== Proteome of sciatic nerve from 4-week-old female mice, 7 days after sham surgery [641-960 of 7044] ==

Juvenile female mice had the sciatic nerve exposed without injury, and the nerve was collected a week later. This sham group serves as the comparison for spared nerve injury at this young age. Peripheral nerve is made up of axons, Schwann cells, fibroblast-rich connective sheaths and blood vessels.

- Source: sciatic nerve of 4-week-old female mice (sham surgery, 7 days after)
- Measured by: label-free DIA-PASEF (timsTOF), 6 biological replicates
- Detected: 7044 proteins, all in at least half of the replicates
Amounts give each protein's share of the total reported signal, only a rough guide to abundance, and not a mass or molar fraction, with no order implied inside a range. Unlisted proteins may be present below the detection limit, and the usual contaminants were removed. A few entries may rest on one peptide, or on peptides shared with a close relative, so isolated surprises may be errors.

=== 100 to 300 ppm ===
Aars1 (Alanine--tRNA ligase, cytoplasmic); Abcb9 (ABC-type oligopeptide transporter ABCB9); Acadl (Long-chain specific acyl-CoA dehydrogenase, mitochondrial); Acot1/Acot2/Acot3/… (Acyl-coenzyme A thioesterase 1); Acp1 (Low molecular weight phosphotyrosine protein phosphatase); Actr2 (Actin-related protein 2); Acyp2 (Acylphosphatase-2); Adam10 (Disintegrin and metalloproteinase domain-containing protein 10); Afm (Afamin); Ahcyl1/Ahcyl2 (S-adenosylhomocysteine hydrolase-like protein 1); Ahsa1 (Activator of 90 kDa heat shock protein ATPase homolog 1); Ak1 (Adenylate kinase isoenzyme 1); Aldh6a1 (Methylmalonate-semialdehyde/malonate-semialdehyde dehydrogenase [acylating], mitochondrial); Aldh7a1 (Alpha-aminoadipic semialdehyde dehydrogenase); Alyref/Alyref2 (THO complex subunit 4); Anp32a (Acidic leucine-rich nuclear phosphoprotein 32 family member A); Anp32b (Acidic leucine-rich nuclear phosphoprotein 32 family member B); Anpep (Aminopeptidase N); Anxa11 (Annexin A11); Anxa7 (Annexin A7); Ap1b1/Ap2b1 (AP-1 complex subunit beta-1); Ap2a1/Ap2a2 (AP-2 complex subunit alpha-1); Ap2a2 (AP-2 complex subunit alpha-2); Ap2b1 (AP-2 complex subunit beta); Ap2m1 (AP-2 complex subunit mu); Arcn1 (Coatomer subunit delta); Arl3 (ADP-ribosylation factor-like protein 3); Arpc2 (Actin-related protein 2/3 complex subunit 2); Arpc3 (Actin-related protein 2/3 complex subunit 3); Art3 (Ecto-ADP-ribosyltransferase 3).
Aspa (Aspartoacylase); Atp2a2 (Sarcoplasmic/endoplasmic reticulum calcium ATPase 2); Atp2b1/Atp2b4 (Plasma membrane calcium-transporting ATPase 1); Atp5if1 (ATPase inhibitor, mitochondrial); Atp5me (ATP synthase F(0) complex subunit e, mitochondrial); Atp5mf (ATP synthase F(0) complex subunit f, mitochondrial); Atp5pf (ATP synthase peripheral stalk subunit F6, mitochondrial); Atp6v0c (V-type proton ATPase 16 kDa proteolipid subunit c); Atp6v1b1/Atp6v1b2 (V-type proton ATPase subunit B, kidney isoform); Atp6v1b2 (V-type proton ATPase subunit B, brain isoform); Atp6v1e1 (V-type proton ATPase subunit E 1); Basp1 (Brain acid soluble protein 1); Bpnt1 (3'(2'),5'-bisphosphate nucleotidase 1); Cand1 (Cullin-associated NEDD8-dissociated protein 1); Capn1 (Calpain-1 catalytic subunit); Capza2 (F-actin-capping protein subunit alpha-2); Cbr1 (Carbonyl reductase [NADPH] 1); Cct2 (T-complex protein 1 subunit beta); Cct3 (T-complex protein 1 subunit gamma); Cct6a (T-complex protein 1 subunit zeta); Cct7 (T-complex protein 1 subunit eta); Cct8 (T-complex protein 1 subunit theta); Cend1 (Cell cycle exit and neuronal differentiation protein 1); Cers2 (Ceramide synthase 2); Chchd3 (MICOS complex subunit Mic19); Chmp4b (Charged multivesicular body protein 4b); Ckap5 (Cytoskeleton-associated protein 5); Clic4 (Chloride intracellular channel protein 4); Cnn2/Cnn3 (Calponin-2); Cnn3 (Calponin-3).
Cnpy2 (Protein canopy homolog 2); Cntnap1 (Contactin-associated protein 1); Col12a1 (Collagen alpha-1(XII) chain); Col18a1 (Collagen alpha-1(XVIII) chain); Col28a1 (Collagen alpha-1(XXVIII) chain); Col6a5 (Collagen alpha-5(VI) chain); Comt (Catechol O-methyltransferase); Copa (Coatomer subunit alpha); Cops2 (COP9 signalosome complex subunit 2); Coro1b (Coronin-1B); Cox5a (Cytochrome c oxidase subunit 5A, mitochondrial); Cox5b (Cytochrome c oxidase subunit 5B, mitochondrial); Cpne6 (Copine-6); Crip1 (Cysteine-rich protein 1); Ctnnd1 (Catenin delta-1); Ctss (Cathepsin S); Cttn (Src substrate cortactin); Cyc1 (Cytochrome c1, heme protein, mitochondrial); Dars1 (Aspartate--tRNA ligase, cytoplasmic); Dbn1 (Drebrin); Dbnl (Drebrin-like protein); Ddost (Dolichyl-diphosphooligosaccharide--protein glycosyltransferase 48 kDa subunit); Ddt (D-dopachrome decarboxylase); Ddx39a/Ddx39b (ATP-dependent RNA helicase DDX39A); Dennd4b (DENN domain-containing protein 4B); Dhx9 (ATP-dependent RNA helicase A); Dlst (Dihydrolipoyllysine-residue succinyltransferase component of 2-oxoglutarate dehydrogenase complex, mitochondrial); Dnpep (Aspartyl aminopeptidase); Dusp15 (Dual specificity protein phosphatase 15); Dusp3 (Dual specificity protein phosphatase 3).
Dync1i2 (Cytoplasmic dynein 1 intermediate chain 2); Echs1 (Enoyl-CoA hydratase, mitochondrial); Eef1a2 (Elongation factor 1-alpha 2); Eif2s1 (Eukaryotic translation initiation factor 2 subunit 1); Eif4h (Eukaryotic translation initiation factor 4H); Eloc (Elongin-C); Eml2 (Echinoderm microtubule-associated protein-like 2); Epdr1 (Mammalian ependymin-related protein 1); Ephb3 (Ephrin type-B receptor 3); Ephx1 (Epoxide hydrolase 1); Eprs1 (Bifunctional glutamate/proline--tRNA ligase); Erp29 (Endoplasmic reticulum resident protein 29); Esd (S-formylglutathione hydrolase); Esyt1 (Extended synaptotagmin-1); Etfdh (Electron transfer flavoprotein-ubiquinone oxidoreductase, mitochondrial); Fabp3 (Fatty acid-binding protein, heart); Faim (Fas apoptotic inhibitory molecule 1); Fbn2 (Fibrillin-2); Fgf1 (Fibroblast growth factor 1); Fkbp3 (Peptidyl-prolyl cis-trans isomerase FKBP3); Flnc (Filamin-C); Flot2 (Flotillin-2); Fmod (Fibromodulin); Fyn/Yes1 (Tyrosine-protein kinase Fyn); G6pdx (Glucose-6-phosphate 1-dehydrogenase X); Ganab (Neutral alpha-glucosidase AB); Gatd3 (Glutamine amidotransferase-like class 1 domain-containing protein 3, mitochondrial); Gc (Vitamin D-binding protein); Gpm6b (Neuronal membrane glycoprotein M6-b); Gstm5 (Glutathione S-transferase Mu 5).
Gyg1 (Glycogenin-1); Hars1/Hars2 (Histidine--tRNA ligase, cytoplasmic); Hdgf (Hepatoma-derived growth factor); Hexb (Beta-hexosaminidase subunit beta); Hnrnpab (Heterogeneous nuclear ribonucleoprotein A/B); Hnrnpc (Heterogeneous nuclear ribonucleoproteins C1/C2); Hp1bp3 (Heterochromatin protein 1-binding protein 3); Hpcal1 (Hippocalcin-like protein 1); Hprt1 (Hypoxanthine-guanine phosphoribosyltransferase); Hrg (Histidine-rich glycoprotein); Hsd17b11 (Estradiol 17-beta-dehydrogenase 11); Hsd17b12 (Very-long-chain 3-oxoacyl-CoA reductase); Hspa4 (Heat shock 70 kDa protein 4); Hspa9 (Stress-70 protein, mitochondrial); Hsph1 (Heat shock protein 105 kDa); Idi1 (Isopentenyl-diphosphate Delta-isomerase 1); Ilk (Scaffold protein ILK); Impa1 (Inositol monophosphatase 1); Iqgap1 (Ras GTPase-activating-like protein IQGAP1); Islr (Immunoglobulin superfamily containing leucine-rich repeat protein); Itih1 (Inter-alpha-trypsin inhibitor heavy chain H1); Itih3 (Inter-alpha-trypsin inhibitor heavy chain H3); Itih5 (Inter-alpha-trypsin inhibitor heavy chain H5); Kars1 (Lysine--tRNA ligase); Kif5a/Kif5b/Kif5c (Kinesin heavy chain isoform 5A); Klc1 (Kinesin light chain 1); Lamp2 (Lysosome-associated membrane glycoprotein 2); Lbr (Delta(14)-sterol reductase LBR); Ldb3 (LIM domain-binding protein 3); Lima1 (LIM domain and actin-binding protein 1).
Lin7a/Lin7b/Lin7c (Protein lin-7 homolog A); Lrrc59 (Leucine-rich repeat-containing protein 59); Maoa (Amine oxidase [flavin-containing] A); Map6 (Microtubule-associated protein 6); Mapk10/Mapk8/Mapk9 (Mitogen-activated protein kinase 10); Mapre1 (Microtubule-associated protein RP/EB family member 1); Mapt (Microtubule-associated protein tau); Mcpt4 (Mast cell protease 4); Mfap5 (Microfibrillar-associated protein 5); Mif (Macrophage migration inhibitory factor); Mtarc2 (Mitochondrial amidoxime reducing component 2); Mtmr1 (Phosphatidylinositol-3-phosphate phosphatase MTMR1); Mtpn (Myotrophin); Myo1a/Myo1b (Unconventional myosin-Ia); Naca; Nap1l1 (Nucleosome assembly protein 1-like 1); Nap1l4 (Nucleosome assembly protein 1-like 4); Napa (Alpha-soluble NSF attachment protein); Napg (Gamma-soluble NSF attachment protein); Ncam1 (Neural cell adhesion molecule 1); Ndufa12 (NADH dehydrogenase [ubiquinone] 1 alpha subcomplex subunit 12); Ndufa13 (NADH dehydrogenase [ubiquinone] 1 alpha subcomplex subunit 13); Ndufb3 (NADH dehydrogenase [ubiquinone] 1 beta subcomplex subunit 3); Ndufs3 (NADH dehydrogenase [ubiquinone] iron-sulfur protein 3, mitochondrial); Ndufv1 (NADH dehydrogenase [ubiquinone] flavoprotein 1, mitochondrial); Niban2 (Protein Niban 2); Nipsnap2 (Protein NipSnap homolog 2); Nono/Sfpq (Non-POU domain-containing octamer-binding protein); Nptn (Neuroplastin); Nsdhl (Sterol-4-alpha-carboxylate 3-dehydrogenase, decarboxylating).
Nsf (Vesicle-fusing ATPase); Nsfl1c (NSFL1 cofactor p47); Nudt3 (Diphosphoinositol polyphosphate phosphohydrolase 1); Nup93 (Nuclear pore complex protein Nup93); Nutf2 (Nuclear transport factor 2); Oat (Ornithine aminotransferase, mitochondrial); Orm1/Orm2 (Alpha-1-acid glycoprotein 1); Oxct1 (Succinyl-CoA:3-ketoacid coenzyme A transferase 1, mitochondrial); Pabpc1 (Polyadenylate-binding protein 1); Pals2 (Protein PALS2); Parva (Alpha-parvin); Pc (Pyruvate carboxylase, mitochondrial); Pfkm (ATP-dependent 6-phosphofructokinase, muscle type); Pfkp (ATP-dependent 6-phosphofructokinase, platelet type); Pgam2 (Phosphoglycerate mutase 2); Pgp (Glycerol-3-phosphate phosphatase); Pgrmc1 (Membrane-associated progesterone receptor component 1); Pgrmc2 (Membrane-associated progesterone receptor component 2); Phpt1 (14 kDa phosphohistidine phosphatase); Pls3 (Plastin-3); Pnp (Purine nucleoside phosphorylase); Ppa1 (Inorganic pyrophosphatase); Ppp1ca/Ppp1cb/Ppp1cc (Serine/threonine-protein phosphatase PP1-alpha catalytic subunit); Ppp1cb (Serine/threonine-protein phosphatase PP1-beta catalytic subunit); Ppp2ca/Ppp2cb (Serine/threonine-protein phosphatase 2A catalytic subunit alpha isoform); Ppp3ca/Ppp3cb (Protein phosphatase 3 catalytic subunit alpha); Ppp3r1 (Calcineurin subunit B type 1); Prdx3 (Thioredoxin-dependent peroxide reductase, mitochondrial); Prdx4 (Peroxiredoxin-4); Prkca (Protein kinase C alpha type).
Prkcb (Protein kinase C beta type); Prune1 (Exopolyphosphatase PRUNE1); Psap (Prosaposin); Psat1 (Phosphoserine aminotransferase); Psma3 (Proteasome subunit alpha type-3); Psma4 (Proteasome subunit alpha type-4); Psma6 (Proteasome subunit alpha type-6); Psmb1 (Proteasome subunit beta type-1); Psmb2 (Proteasome subunit beta type-2); Psmb5 (Proteasome subunit beta type-5); Psmb7 (Proteasome subunit beta type-7); Psmc2 (26S proteasome regulatory subunit 7); Psmd11 (26S proteasome non-ATPase regulatory subunit 11); Psmd2 (26S proteasome non-ATPase regulatory subunit 2); Pura (Transcriptional activator protein Pur-alpha); Purb (Transcriptional regulator protein Pur-beta); Pxn (Paxillin); Pygm (Glycogen phosphorylase, muscle form); Qdpr (Dihydropteridine reductase); Rab13/Rab3a/Rab3b/… (Ras-related protein Rab-13); Rab18 (Ras-related protein Rab-18); Rab6a/Rab6b (Ras-related protein Rab-6A); Rab8b (Ras-related protein Rab-8B); Ranbp1 (Ran-specific GTPase-activating protein); Rap1b (Ras-related protein Rap-1b); Rap2a/Rap2b/Rap2c (Ras-related protein Rap-2a); Rbm3 (RNA-binding protein 3); Rbmx/Rbmxl1 (RNA-binding motif protein, X chromosome); Rhog (Rho-related GTP-binding protein RhoG); Rnh1 (Ribonuclease inhibitor).
Rpl10/Rpl10l (Large ribosomal subunit protein uL16); Rpl13a (Large ribosomal subunit protein uL13); Rpl18 (Large ribosomal subunit protein eL18); Rpl21 (Large ribosomal subunit protein eL21); Rpl24 (Large ribosomal subunit protein eL24); Rpl29 (Large ribosomal subunit protein eL29); Rpl30 (Large ribosomal subunit protein eL30); Rpl37a (Large ribosomal subunit protein eL43); Rplp1 (Large ribosomal subunit protein P1); Rps10 (Small ribosomal subunit protein eS10); Rps21 (Small ribosomal subunit protein eS21); Rps24 (Small ribosomal subunit protein eS24); Rps26 (Small ribosomal subunit protein eS26); Rps27 (Small ribosomal subunit protein eS27); Rps5 (Small ribosomal subunit protein uS7); Rrbp1 (Ribosome-binding protein 1); Rsu1 (Ras suppressor protein 1); Rtn1 (Reticulon-1); Rufy1/Rufy2/Rufy3 (RUN and FYVE domain-containing protein 1); Rufy3 (Protein RUFY3); S100a11 (Protein S100-A11); Safb (Scaffold attachment factor B1); Sars1 (Serine--tRNA ligase, cytoplasmic); Sbf2 (Myotubularin-related protein 13); Sdha (Succinate dehydrogenase [ubiquinone] flavoprotein subunit, mitochondrial); Sdhb (Succinate dehydrogenase [ubiquinone] iron-sulfur subunit, mitochondrial); Sec22b (Vesicle-trafficking protein SEC22b); Sec61a1/Sec61a2 (Protein transport protein Sec61 subunit alpha isoform 1); Sec61b (Protein transport protein Sec61 subunit beta); Serpina1e (Alpha-1-antitrypsin 1-5).
Serpina6 (Corticosteroid-binding globulin); Serpinb1a (Leukocyte elastase inhibitor A); Serpinf2 (Alpha-2-antiplasmin); Serping1 (Plasma protease C1 inhibitor); Sgcd (Delta-sarcoglycan); Sirt2 (NAD-dependent protein deacetylase sirtuin-2); Skp1 (S-phase kinase-associated protein 1); Slc25a12 (Electrogenic aspartate/glutamate antiporter SLC25A12, mitochondrial); Slc44a2 (Choline transporter-like protein 2); Slc4a1 (Band 3 anion transport protein); Snap25 (Synaptosomal-associated protein 25); Snrpd2 (Small nuclear ribonucleoprotein Sm D2); Snta1 (Alpha-1-syntrophin); Sorbs1 (Sorbin and SH3 domain-containing protein 1); Sord (Sorbitol dehydrogenase); Srsf2 (Serine/arginine-rich splicing factor 2); Srsf4/Srsf5/Srsf6 (Serine/arginine-rich splicing factor 4); Ssb (Lupus La protein homolog); Ssr1 (Translocon-associated protein subunit alpha); Ssr4 (Translocon-associated protein subunit delta); Sucla2 (Succinate--CoA ligase [ADP-forming] subunit beta, mitochondrial); Suclg1 (Succinate--CoA ligase [ADP/GDP-forming] subunit alpha, mitochondrial); Syncrip (Heterogeneous nuclear ribonucleoprotein Q); Synm (Synemin); Tagln (Transgelin); Tars1 (Threonine--tRNA ligase 1, cytoplasmic); Tex264 (Testis-expressed protein 264 homolog); Tmed2 (Transmembrane emp24 domain-containing protein 2); Tmem43 (Transmembrane protein 43); Tmpo.
Tmx3 (Protein disulfide-isomerase TMX3); Tnnc2 (Troponin C, skeletal muscle); Tnni2 (Troponin I, fast skeletal muscle); Tnnt3 (Troponin T, fast skeletal muscle); Ttc7b (Tetratricopeptide repeat protein 7B); Tufm (Elongation factor Tu, mitochondrial); Txnl1 (Thioredoxin-like protein 1); Uaca (Uveal autoantigen with coiled-coil domains and ankyrin repeats); Ugp2 (UTP--glucose-1-phosphate uridylyltransferase); Uqcrfs1 (Cytochrome b-c1 complex subunit Rieske, mitochondrial); Usp9x (Ubiquitin carboxyl-terminal hydrolase 9X); Vamp2/Vamp3 (Vesicle-associated membrane protein 2); Vapa/Vapb (Vesicle-associated membrane protein-associated protein A); Vapb (Vesicle-associated membrane protein-associated protein B); Vcan (Versican core protein); Vdac3 (Non-selective voltage-gated ion channel VDAC3); Vps29 (Vacuolar protein sorting-associated protein 29); Vps35 (Vacuolar protein sorting-associated protein 35); Vsnl1 (Visinin-like protein 1); Wars1 (Tryptophan--tRNA ligase, cytoplasmic).